Title: Calhm6, Calcium homeostasis modulator protein 6 in Mus musculus [Q8C9E8]

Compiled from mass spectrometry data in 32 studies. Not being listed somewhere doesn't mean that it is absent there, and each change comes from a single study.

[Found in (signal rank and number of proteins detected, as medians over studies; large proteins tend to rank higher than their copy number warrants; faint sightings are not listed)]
spinal cord macrophages [#1500 of 8400 (1 study)]
calvaria [#1300 of 4600 (1 study)]
bone marrow-derived macrophages [#2600 of 5000 (2 studies, 1900 to 3200)]
T-cell blasts [#2400 of 4100 (1 study)]
liver-recruited macrophages [#2600 of 4600 (1 study)]
liver sinusoidal endothelial cells [#3400 of 6500 (1 study)]
spleen [#3800 of 8200 (4 studies, 3100 to 5400)]
forearm bone [#3800 of 6400 (1 study)]
pelvis [#3800 of 6100 (1 study)]
lymph node T cells [#4200 of 7000 (1 study)]
colon [#4400 of 7500 (1 study)]
lung tumor [#3800 of 5500 (1 study)]
CD8+ T cells [#4300 of 6700 (4 studies, 820 to 4600)]
CD4+ T cells [#4500 of 7100 (3 studies, 4100 to 5200)]

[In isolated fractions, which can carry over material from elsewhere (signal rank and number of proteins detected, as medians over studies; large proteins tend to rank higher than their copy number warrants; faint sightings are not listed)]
T-cell blasts, T-cell immunological synaptosomes [#730 of 3300 (1 study)]

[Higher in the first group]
bone marrow-derived macrophages from mice | LPS (6 h) vs untreated, wild type | quantified only in WT LPS 6h (n=3)
bone marrow-derived macrophages from mice | LPS (24 h) vs untreated, wild type | quantified only in WT LPS 24h (n=3)
bone marrow-derived macrophages from mice | LPS (48 h) vs untreated, wild type | quantified only in WT LPS 48h (n=3)
bone marrow-derived macrophages of C57BL/6 mice differentiated in culture with CSF1 | LPS vs untreated | quantified only in LPS (n=3)
CD8 T cells sorted from lymph nodes of P14 TCR-transgenic mice after in vitro peptide stimulation | PD184352 (2 uM) vs no inhibitor, both GP33-stimulated for 24 h | 2.5× (n=3)
immortalized adult-derived mouse microglial (IMG) cells | LPS (24 h) vs untreated, in wild type cells | 1.5× (n=3)
phagosomes isolated from RAW264.7 mouse macrophages | IFN-γ activation vs resting | quantified only in IFN-γ (n=3)
spleen of C57BL/6J mice | 4 weeks vs 1 week of age | 3.1× (n=10)

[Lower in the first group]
primary B cells from mouse lymph nodes | activated vs naive | 5.9× (n=3)
B cells purified from lymph nodes of adult C57BL/6 mice | anti-IgM (40 h) vs naive | quantified only in naive (n=3)
membrane fraction of bone marrow cells from INR leukemic mice cultured ex vivo | methyl beta-cyclodextrin (24 h) vs vehicle | 1.6× (n=3)
bone marrow-derived macrophages differentiated in vitro with M-CSF from C57BL/6J mice | LPS plus dexamethasone vs LPS alone (24 h) | 2× (n=4)
primary CD4+ T cells from mice transduced with an empty vector | CD3/CD28 activation for 48 h vs non-stimulated, empty vector | 2.6× (n=4)
Hoxb8-immortalized myeloid progenitors from C57BL/6 mice differentiated into macrophages in culture | CCDC134 knockout vs control sgRen | 1.7× (n=4)

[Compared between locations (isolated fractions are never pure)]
Salmonella-infected cecal mucosa of adult C57BL/6 mice, laser-capture microdissected, day 3 after infection | FnBPA5-positive vs FnBPA5-negative regions | quantified only in FnBPA5 positive (n=4)
Mus musculus T-cell blasts | TIS vs parental cell lysate | 21× higher (n=3)
Mus musculus T-cell blasts | exosomes vs parental cell lysate | 12× higher (n=3)
Mus musculus T-cell blasts | TIS vs parental cell lysate | 9.9× higher (n=3)
Mus musculus T-cell blasts | exosomes vs parental cell lysate | 4.8× higher (n=3)